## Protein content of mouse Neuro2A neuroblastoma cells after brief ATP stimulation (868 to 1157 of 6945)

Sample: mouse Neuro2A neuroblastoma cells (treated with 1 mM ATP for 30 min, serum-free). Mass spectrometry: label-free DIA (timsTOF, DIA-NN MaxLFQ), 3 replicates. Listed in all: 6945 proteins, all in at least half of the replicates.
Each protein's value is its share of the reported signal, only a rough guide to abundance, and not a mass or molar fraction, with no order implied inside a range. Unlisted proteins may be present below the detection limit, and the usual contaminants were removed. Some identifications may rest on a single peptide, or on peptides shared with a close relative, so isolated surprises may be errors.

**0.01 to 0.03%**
gene name,accession,protein name
Aatf,Q9JKX4,Protein AATF
Abcb6,Q9DC29,ATP-binding cassette sub-family B member 6
Abracl,Q4KML4,Costars family protein ABRACL
Acadl,P51174,"Long-chain specific acyl-CoA dehydrogenase, mitochondrial"
Acads,Q07417,"Short-chain specific acyl-CoA dehydrogenase, mitochondrial"
Acta1,P68134,"Actin, alpha skeletal muscle"
Actl6a,Q9Z2N8,Actin-like protein 6A
Actr1a,P61164,Alpha-centractin
Adk,P55264,Adenosine kinase
Aimp1,P31230,Aminoacyl tRNA synthase complex-interacting multifunctional protein 1
Akap8,Q9DBR0,A-kinase anchor protein 8
Akr1a1,Q9JII6,Aldo-keto reductase family 1 member A1
Akr1b8,P45377,Aldose reductase-related protein 2
Akr7a2,Q8CG76,Aflatoxin B1 aldehyde reductase member 2
Alyref,O08583,THO complex subunit 4
Ap1g1,P22892,AP-1 complex subunit gamma-1
Arf5,P84084,ADP-ribosylation factor 5
Arl1,P61211,ADP-ribosylation factor-like protein 1
Arl2,Q9D0J4,ADP-ribosylation factor-like protein 2
Arl3,Q9WUL7,ADP-ribosylation factor-like protein 3
Armc6,Q8BNU0,Armadillo repeat-containing protein 6
Arpc1b,Q9WV32,Actin-related protein 2/3 complex subunit 1B
Arpc5,Q9CPW4,Actin-related protein 2/3 complex subunit 5
Atp1b1,P14094,Sodium/potassium-transporting ATPase subunit beta-1
Atp2b1,G5E829,Plasma membrane calcium-transporting ATPase 1
Atp5mpl,Atp5mpl,
Atp6v1e1,P50518,V-type proton ATPase subunit E 1
Bag2,Q91YN9,BAG family molecular chaperone regulator 2
Bag6,Q9Z1R2,Large proline-rich protein BAG6
Bax,Q07813,Apoptosis regulator BAX
Baz1b,Q9Z277,Tyrosine-protein kinase BAZ1B
Blvrb,Q923D2,Flavin reductase (NADPH)
Bri3bp,Q8BXV2,BRI3-binding protein
Brix1,Q9DCA5,Ribosome biogenesis protein BRX1 homolog
Brox,Q8K2Q7,BRO1 domain-containing protein BROX
Btf3,Q64152,Transcription factor BTF3
Capn2,O08529,Calpain-2 catalytic subunit
Cbfb,Q08024,Core-binding factor subunit beta
Cdc5l,Q6A068,Cell division cycle 5-like protein
Cdk4,P30285,Cyclin-dependent kinase 4
Cebpz,P53569,CCAAT/enhancer-binding protein zeta
Chchd3,Q9CRB9,MICOS complex subunit Mic19
Chd4,Q6PDQ2,Chromodomain-helicase-DNA-binding protein 4
Chtop,Q9CY57,Chromatin target of PRMT1 protein
Clic4,Q9QYB1,Chloride intracellular channel protein 4
Clpp,O88696,"ATP-dependent Clp protease proteolytic subunit, mitochondrial"
Cnot1,Q6ZQ08,CCR4-NOT transcription complex subunit 1
Cops4,O88544,COP9 signalosome complex subunit 4
Cops5,O35864,COP9 signalosome complex subunit 5
Cox6b1,P56391,Cytochrome c oxidase subunit 6B1
Cpsf3,Q9QXK7,Cleavage and polyadenylation specificity factor subunit 3
Crkl,P47941,Crk-like protein
Crls1,Q80ZM8,Cardiolipin synthase (CMP-forming)
Csde1,Q91W50,Cold shock domain-containing protein E1
Cstb,Q62426,Cystatin-B
Ctnnbl1,Q9CWL8,Beta-catenin-like protein 1
Ctnnd1,P30999,Catenin delta-1
Cul3,Q9JLV5,Cullin-3
Cyp51a1,Q8K0C4,Lanosterol 14-alpha demethylase
Dap3,Q9ER88,Small ribosomal subunit protein mS29
Dbn1,Q9QXS6,Drebrin
Dbnl,Q62418,Drebrin-like protein
Ddx27,Q921N6,Probable ATP-dependent RNA helicase DDX27
Dhodh,O35435,"Dihydroorotate dehydrogenase (quinone), mitochondrial"
Dnajb1,Q9QYJ3,DnaJ homolog subfamily B member 1
Dnajc2,P54103,DnaJ homolog subfamily C member 2
Dnmt1,P13864,DNA (cytosine-5)-methyltransferase 1
Dync1li1,Q8R1Q8,Cytoplasmic dynein 1 light intermediate chain 1
Dynlt1,P51807,Dynein light chain Tctex-type 1
Ecpas,Q6PDI5,Proteasome adapter and scaffold protein ECM29
Edc4,Q3UJB9,Enhancer of mRNA-decapping protein 4
Eif2b2,Q99LD9,Translation initiation factor eIF2B subunit beta
Eif3m,Q99JX4,Eukaryotic translation initiation factor 3 subunit M
Eif4e,P63073,Eukaryotic translation initiation factor 4E
Eif4h,Q9WUK2,Eukaryotic translation initiation factor 4H
Eif5,P59325,Eukaryotic translation initiation factor 5
Eif5b,Q05D44,Eukaryotic translation initiation factor 5B
Elp3,Q9CZX0,Elongator complex protein 3
Emc1,Q8C7X2,ER membrane protein complex subunit 1
Emc8,O70378,ER membrane protein complex subunit 8
Enoph1,Q8BGB7,Enolase-phosphatase E1
Epb41l2,O70318,Band 4.1-like protein 2
Ephx1,Q9D379,Epoxide hydrolase 1
Ergic1,Q9DC16,Endoplasmic reticulum-Golgi intermediate compartment protein 1
Fam162a,Q9D6U8,Protein FAM162A
Fam3c,Q91VU0,Protein FAM3C
Fam98a,Q3TJZ6,Protein FAM98A
Farsa,Q8C0C7,Phenylalanine--tRNA ligase alpha subunit
Fbln1,Q08879,Fibulin-1
Ftsj3,Q9DBE9,pre-rRNA 2'-O-ribose RNA methyltransferase FTSJ3
Fv4,P11370,Retrovirus-related Env polyprotein from Fv-4 locus
G3bp2,P97379,Ras GTPase-activating protein-binding protein 2
Gabarapl2,P60521,Gamma-aminobutyric acid receptor-associated protein-like 2
Gap43,P06837,Neuromodulin
Gapvd1,Q6PAR5,GTPase-activating protein and VPS9 domain-containing protein 1
Gch1,Q05915,GTP cyclohydrolase 1
Gclm,O09172,Glutamate--cysteine ligase regulatory subunit
Gfpt1,P47856,Glutamine--fructose-6-phosphate aminotransferase [isomerizing] 1
Ggt7,Q99JP7,Glutathione hydrolase 7
Gnai3,Q9DC51,Guanine nucleotide-binding protein G(i) subunit alpha-3
Gnas,Gnas,
Gorasp2,Q99JX3,Golgi reassembly-stacking protein 2
H1-1,P43275,Histone H1.1
Has1,Q61647,Hyaluronan synthase 1
Haus4,Q8BFT2,HAUS augmin-like complex subunit 4
Hbs1l,Q69ZS7,HBS1-like protein
Hdac2,P70288,Histone deacetylase 2
Hdgfl3,Q9JMG7,Hepatoma-derived growth factor-related protein 3
Heatr3,Q8BQM4,HEAT repeat-containing protein 3
Hgh1,Q8C3I8,Protein HGH1 homolog
Hk2,O08528,Hexokinase-2
Hmga1,P17095,High mobility group protein HMG-I/HMG-Y
Hmgcl,P38060,"Hydroxymethylglutaryl-CoA lyase, mitochondrial"
Hspa13,Q8BM72,Heat shock 70 kDa protein 13
Hspb8,Q9JK92,Heat shock protein beta-8
Hspbp1,Q99P31,Hsp70-binding protein 1
Iars2,Q8BIJ6,"Isoleucine--tRNA ligase, mitochondrial"
Idh1,O88844,Isocitrate dehydrogenase [NADP] cytoplasmic
Ipo11,Q8K2V6,Importin-11
Ipo4,Q8VI75,Importin-4
Irf2bpl,Q8K3X4,Probable E3 ubiquitin-protein ligase IRF2BPL
Isoc1,Q91V64,Isochorismatase domain-containing protein 1
Isyna1,Q9JHU9,Inositol-3-phosphate synthase 1
Kif2a,P28740,Kinesin-like protein KIF2A
Kpna3,O35344,Importin subunit alpha-4
Lamp1,P11438,Lysosome-associated membrane glycoprotein 1
Lamtor1,Q9CQ22,Ragulator complex protein LAMTOR1
Lamtor3,O88653,Ragulator complex protein LAMTOR3
Letm1,Q9Z2I0,Mitochondrial proton/calcium exchanger protein
Lgmn,O89017,Legumain
Lsm12,Q9D0R8,Protein LSM12
Lss,Q8BLN5,Lanosterol synthase
Lypla2,Q9WTL7,Acyl-protein thioesterase 2
Manf,Q9CXI5,Mesencephalic astrocyte-derived neurotrophic factor
Mapk3,Q63844,Mitogen-activated protein kinase 3
Mapt,P10637,Microtubule-associated protein tau
Mcm4,P49717,DNA replication licensing factor MCM4
Mlf2,Q99KX1,Myeloid leukemia factor 2
Mob4,Q6PEB6,MOB-like protein phocein
Mrpl14,Q9D1I6,Large ribosomal subunit protein uL14m
Mrpl15,Q9CPR5,Large ribosomal subunit protein uL15m
Mrpl40,Q9Z2Q5,Large ribosomal subunit protein mL40
Mrps36,Mrps36,
Mtdh,Q80WJ7,Protein LYRIC
Myadm,O35682,Myeloid-associated differentiation marker
Ncam1,P13595,Neural cell adhesion molecule 1
Ncbp1,Q3UYV9,Nuclear cap-binding protein subunit 1
Ndufa2,Q9CQ75,NADH dehydrogenase [ubiquinone] 1 alpha subcomplex subunit 2
Ndufa9,Q9DC69,"NADH dehydrogenase [ubiquinone] 1 alpha subcomplex subunit 9, mitochondrial"
Ndufs1,Q91VD9,"NADH-ubiquinone oxidoreductase 75 kDa subunit, mitochondrial"
Ndufs3,Q9DCT2,"NADH dehydrogenase [ubiquinone] iron-sulfur protein 3, mitochondrial"
Necap1,Q9CR95,Adaptin ear-binding coat-associated protein 1
Nfu1,Q9QZ23,"NFU1 iron-sulfur cluster scaffold homolog, mitochondrial"
Nipsnap1,O55125,Protein NipSnap homolog 1
Nlrp4c,Q3TKR3,"NACHT, LRR and PYD domains-containing protein 4C"
Nmt1,O70310,Glycylpeptide N-tetradecanoyltransferase 1
Nmt2,O70311,Glycylpeptide N-tetradecanoyltransferase 2
Nnt,Q61941,"NAD(P) transhydrogenase, mitochondrial"
Nob1,Q8BW10,RNA-binding protein NOB1
Nol10,Q5RJG1,Nucleolar protein 10
Npepps,Q11011,Puromycin-sensitive aminopeptidase
Nsdhl,Q9R1J0,"Sterol-4-alpha-carboxylate 3-dehydrogenase, decarboxylating"
Ntmt1,Q8R2U4,N-terminal Xaa-Pro-Lys N-methyltransferase 1
Nudcd1,Q6PIP5,NudC domain-containing protein 1
Nup43,P59235,Nucleoporin Nup43
Pacsin2,Q9WVE8,Protein kinase C and casein kinase substrate in neurons protein 2
Pafah1b3,Q61205,Platelet-activating factor acetylhydrolase IB subunit alpha1
Parl,Q5XJY4,"Presenilin-associated rhomboid-like protein, mitochondrial"
Pdcd5,P56812,Programmed cell death protein 5
Pdhx,Q8BKZ9,"Pyruvate dehydrogenase protein X component, mitochondrial"
Pes1,Q9EQ61,Pescadillo homolog
Pfkm,P47857,"ATP-dependent 6-phosphofructokinase, muscle type"
Pgls,Q9CQ60,6-phosphogluconolactonase
Phpt1,Q9DAK9,14 kDa phosphohistidine phosphatase
Pigs,Q6PD26,GPI-anchor transamidase component PIGS
Plaa,P27612,Phospholipase A-2-activating protein
Plec,Q9QXS1,Plectin
Plin3,Q9DBG5,Perilipin-3
Plod1,Q9R0E2,"Procollagen-lysine,2-oxoglutarate 5-dioxygenase 1"
Pmm2,Q9Z2M7,Phosphomannomutase 2
Pmpca,Q9DC61,Mitochondrial-processing peptidase subunit alpha
Polr1c,P52432,DNA-directed RNA polymerases I and III subunit RPAC1
Ppie,Q9QZH3,Peptidyl-prolyl cis-trans isomerase E
Ppp3ca,P63328,Protein phosphatase 3 catalytic subunit alpha
Ppp5c,Q60676,Serine/threonine-protein phosphatase 5
Prkaa1,Q5EG47,5'-AMP-activated protein kinase catalytic subunit alpha-1
Psma2,P49722,Proteasome subunit alpha type-2
Psmb3,Q9R1P1,Proteasome subunit beta type-3
Psmd14,O35593,26S proteasome non-ATPase regulatory subunit 14
Psmd5,Q8BJY1,26S proteasome non-ATPase regulatory subunit 5
Psmd8,Q9CX56,26S proteasome non-ATPase regulatory subunit 8
Pspc1,Q8R326,Paraspeckle component 1
Ptcd3,Q14C51,Small ribosomal subunit protein mS39
Pum3,Q8BKS9,Pumilio homolog 3
Pura,P42669,Transcriptional activator protein Pur-alpha
Pus7,Q91VU7,Pseudouridylate synthase 7 homolog
Qars1,Q8BML9,Glutamine--tRNA ligase
Rae1,Q8C570,mRNA export factor
Rap1b,Q99JI6,Ras-related protein Rap-1b
Rbbp4,Q60972,Histone-binding protein RBBP4
Rbm25,B2RY56,RNA-binding protein 25
Rbm39,Q8VH51,RNA-binding protein 39
Rdh11,Q9QYF1,Retinol dehydrogenase 11
Rdx,P26043,Radixin
Rer1,Q9CQU3,Protein RER1
Rfc5,Q9D0F6,Replication factor C subunit 5
Rnps1,Q99M28,RNA-binding protein with serine-rich domain 1
Rpf2,Q9JJ80,Ribosome production factor 2 homolog
Rpl37a,P61514,Large ribosomal subunit protein eL43
Rps15,P62843,Small ribosomal subunit protein uS19
Rps6ka3,P18654,Ribosomal protein S6 kinase alpha-3
Rrbp1,Q99PL5,Ribosome-binding protein 1
Sacm1l,Q9EP69,Phosphatidylinositol-3-phosphatase SAC1
Safb,D3YXK2,Scaffold attachment factor B1
Sar1b,Q9CQC9,Small COPII coat GTPase SAR1B
Scamp3,O35609,Secretory carrier-associated membrane protein 3
Sdha,Q8K2B3,"Succinate dehydrogenase [ubiquinone] flavoprotein subunit, mitochondrial"
Sdhc,Q9CZB0,"Succinate dehydrogenase cytochrome b560 subunit, mitochondrial"
Sec23a,Q01405,Protein transport protein Sec23A
Sf3b6,P59708,Splicing factor 3B subunit 6
Sh3glb1,Q9JK48,Endophilin-B1
Slc25a11,Q9CR62,Mitochondrial 2-oxoglutarate/malate carrier protein
Slc25a17,O70579,Peroxisomal membrane protein PMP34
Slc7a1,Q09143,High affinity cationic amino acid transporter 1
Slc7a5,Q9Z127,Large neutral amino acids transporter small subunit 1
Smc1a,Q9CU62,Structural maintenance of chromosomes protein 1A
Snap25,P60879,Synaptosomal-associated protein 25
Snrpd1,P62315,Small nuclear ribonucleoprotein Sm D1
Snrpd2,P62317,Small nuclear ribonucleoprotein Sm D2
Snw1,Q9CSN1,SNW domain-containing protein 1
Snx12,O70493,Sorting nexin-12
Spcs1,Q9D958,Signal peptidase complex subunit 1
Spcs2,Q9CYN2,Signal peptidase complex subunit 2
Spr,Q64105,Sepiapterin reductase
Srrm2,Q8BTI8,Serine/arginine repetitive matrix protein 2
Srsf10,Q9R0U0,Serine/arginine-rich splicing factor 10
Srsf5,O35326,Serine/arginine-rich splicing factor 5
Stmn2,P55821,Stathmin-2
Stom,P54116,Stomatin
Strap,Q9Z1Z2,Serine-threonine kinase receptor-associated protein
Stx12,Q9ER00,Syntaxin-12
Suclg2,Q9Z2I8,"Succinate--CoA ligase [GDP-forming] subunit beta, mitochondrial"
Sumo1,P63166,Small ubiquitin-related modifier 1
Tbca,P48428,Tubulin-specific chaperone A
Tbcd,Q8BYA0,Tubulin-specific chaperone D
Tecr,Q9CY27,Very-long-chain enoyl-CoA reductase
Tfam,P40630,"Transcription factor A, mitochondrial"
Thrap3,Q569Z6,Thyroid hormone receptor-associated protein 3
Timm23,Q9WTQ8,Mitochondrial import inner membrane translocase subunit Tim23
Timm44,O35857,Mitochondrial import inner membrane translocase subunit TIM44
Tmed2,Q9R0Q3,Transmembrane emp24 domain-containing protein 2
Tmed9,Q99KF1,Transmembrane emp24 domain-containing protein 9
Tmem201,A2A8U2,Transmembrane protein 201
Tmem43,Q9DBS1,Transmembrane protein 43
Tmem97,Q8VD00,Sigma intracellular receptor 2
Tmx4,Q8C0L0,Thioredoxin-related transmembrane protein 4
Tnpo3,Q6P2B1,Transportin-3
Tomm34,Q9CYG7,Mitochondrial import receptor subunit TOM34
Top2b,Q64511,DNA topoisomerase 2-beta
Tppp3,Q9CRB6,Tubulin polymerization-promoting protein family member 3
Tra2a,Q6PFR5,Transformer-2 protein homolog alpha
Trip12,G5E870,E3 ubiquitin-protein ligase TRIP12
Trnt1,Q8K1J6,"CCA tRNA nucleotidyltransferase 1, mitochondrial"
Tsnax,Q9QZE7,Translin-associated protein X
Tsta3,Tsta3,
Tuba8,Q9JJZ2,Tubulin alpha-8 chain
Txndc12,Q9CQU0,Thioredoxin domain-containing protein 12
Txnl1,Q8CDN6,Thioredoxin-like protein 1
U2af1,Q9D883,Splicing factor U2AF 35 kDa subunit
Uba2,Q9Z1F9,SUMO-activating enzyme subunit 2
Ubap2,Q91VX2,Ubiquitin-associated protein 2
Ubfd1,Q78JW9,Ubiquitin domain-containing protein UBFD1
Uchl3,Q9JKB1,Ubiquitin carboxyl-terminal hydrolase isozyme L3
Ufc1,Q9CR09,Ubiquitin-fold modifier-conjugating enzyme 1
Ugp2,Q91ZJ5,UTP--glucose-1-phosphate uridylyltransferase
Uqcrb,Q9D855,Cytochrome b-c1 complex subunit 7
Uqcrfs1,Q9CR68,"Cytochrome b-c1 complex subunit Rieske, mitochondrial"
Uqcrq,Q9CQ69,Cytochrome b-c1 complex subunit 8
Usp10,P52479,Ubiquitin carboxyl-terminal hydrolase 10
Usp14,Q9JMA1,Ubiquitin carboxyl-terminal hydrolase 14
Vasp,P70460,Vasodilator-stimulated phosphoprotein
Vat1l,Q80TB8,Synaptic vesicle membrane protein VAT-1 homolog-like
Vbp1,P61759,Prefoldin subunit 3
Vps35,Q9EQH3,Vacuolar protein sorting-associated protein 35
Vrk1,Q80X41,Serine/threonine-protein kinase VRK1
Wbp11,Q923D5,WW domain-binding protein 11
Wbp2,P97765,WW domain-binding protein 2
Wdr12,Q9JJA4,Ribosome biogenesis protein WDR12
Wdr77,Q99J09,Methylosome protein WDR77
Ybx3,Q9JKB3,Y-box-binding protein 3